# Protein content of human adipose-derived stromal cells in standard and osteogenic culture

Adipose-derived mesenchymal stem/stromal cells were isolated from human lipoaspirates, expanded in culture, and then kept for 10 days either in standard medium or in osteogenic medium containing dexamethasone, ascorbate and phosphate. These cells can become bone, fat or cartilage cells and are studied for cell therapy because they can dampen immune responses. This page pools the cells from both culture conditions.

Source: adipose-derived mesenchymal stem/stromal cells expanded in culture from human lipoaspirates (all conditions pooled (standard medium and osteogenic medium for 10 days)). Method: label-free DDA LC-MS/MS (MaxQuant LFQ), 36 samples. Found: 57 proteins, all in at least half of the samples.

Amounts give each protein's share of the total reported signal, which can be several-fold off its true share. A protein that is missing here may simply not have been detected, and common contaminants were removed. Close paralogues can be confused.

| gene | name | amount (ppm) |
| --- | --- | --- |
| TUBA1A/TUBA1C/TUBA1B/… | Tubulin alpha-1A chain | 83000 |
| ANXA5 | Annexin A5 | 66000 |
| ANXA2/ANXA2P2 | Annexin A2 | 53000 |
| CFL1/CFL2 | Cofilin-1 | 50000 |
| HSPA5 | Endoplasmic reticulum chaperone BiP | 49000 |
| PFN1 | Profilin-1 | 48000 |
| ANPEP | Aminopeptidase N | 46000 |
| AHNAK | Neuroblast differentiation-associated protein AHNAK | 45000 |
| TXN | Thioredoxin | 42000 |
| GAPDH | Glyceraldehyde-3-phosphate dehydrogenase | 30000 |
| COL6A2 | Collagen alpha-2(VI) chain | 27000 |
| EIF5A/EIF5A2/EIF5AL1 | Eukaryotic translation initiation factor 5A-1 | 24000 |
| RPLP2 | Large ribosomal subunit protein P2 | 21000 |
| ANXA1 | Annexin A1 | 21000 |
| HSP90AA1 | Heat shock protein HSP 90-alpha | 20000 |
| ALDOA/ALDOC | Fructose-bisphosphate aldolase A | 20000 |
| TUBB | Tubulin beta chain | 20000 |
| COL6A1 | Collagen alpha-1(VI) chain | 18000 |
| SLC25A5 | ADP/ATP translocase 2 | 16000 |
| ATP5F1B | ATP synthase F(1) complex subunit beta, mitochondrial | 15000 |
| MYL12A/MYL12B | Myosin regulatory light chain 12A | 15000 |
| COL6A3 | Collagen alpha-3(VI) chain | 15000 |
| EIF4A1 | Eukaryotic initiation factor 4A-I | 14000 |
| RPLP0/RPLP0P6 | Large ribosomal subunit protein uL10 | 14000 |
| GSTP1 | Glutathione S-transferase P | 14000 |
| CALR | Calreticulin | 14000 |
| PDIA6 | Protein disulfide-isomerase A6 | 13000 |
| HSPA8 | Heat shock cognate 71 kDa protein | 13000 |
| TUBB2B/TUBB2A | Tubulin beta-2B chain | 12000 |
| GANAB | Neutral alpha-glucosidase AB | 11000 |
| LDHA | L-lactate dehydrogenase A chain | 11000 |
| RPN1 | Dolichyl-diphosphooligosaccharide--protein glycosyltransferase subunit 1 | 11000 |
| CALU | Calumenin | 10000 |
| LRRC59 | Leucine-rich repeat-containing protein 59 | 9800 |
| RPS3 | Small ribosomal subunit protein uS3 | 9500 |
| PGK1 | Phosphoglycerate kinase 1 | 8700 |
| YWHAZ | 14-3-3 protein zeta/delta | 8000 |
| VAT1 | Synaptic vesicle membrane protein VAT-1 homolog | 7600 |
| MVP | Major vault protein | 6900 |
| EEF2 | Elongation factor 2 | 6500 |
| ENO1 | Alpha-enolase | 5500 |
| TPM4/TPM2 | Tropomyosin alpha-4 chain | 5500 |
| MYOF | Myoferlin | 4700 |
| COL12A1 | Collagen alpha-1(XII) chain | 4400 |
| SH3BGRL3 | SH3 domain-binding glutamic acid-rich-like protein 3 | 3600 |
| UGDH | UDP-glucose 6-dehydrogenase | 3600 |
| RPL18A | Large ribosomal subunit protein eL20 | 3500 |
| ARPC2 | Actin-related protein 2/3 complex subunit 2 | 3400 |
| RPS13 | Small ribosomal subunit protein uS15 | 3300 |
| RNH1 | Ribonuclease inhibitor | 2900 |
| SHMT2 | Serine hydroxymethyltransferase, mitochondrial | 2800 |
| PGRMC2 | Membrane-associated progesterone receptor component 2 | 2600 |
| RRBP1 | Ribosome-binding protein 1 | 2400 |
| PSMA7/PSMA8 | Proteasome subunit alpha type-7 | 2000 |
| COL1A1 | Collagen alpha-1(I) chain | 1800 |
| PLS3 | Plastin-3 | 1800 |
| CTNNA1 | Catenin alpha-1 | 1200 |

Cytoskeletal and actin-regulating proteins (tubulin, cofilin, profilin) rank highest together with annexins, as is typical for adherent, fibroblast-like cells. Aminopeptidase N (CD13), a classic surface marker of mesenchymal stromal cells, is among the most abundant proteins. Collagen VI chains, collagen XII and ER folding machinery (BiP, calreticulin, PDIA6, calumenin) reflect the matrix-secreting character of these cells. Values are each protein's share of the total signal, not absolute amounts, and the replicate samples come from only four donors.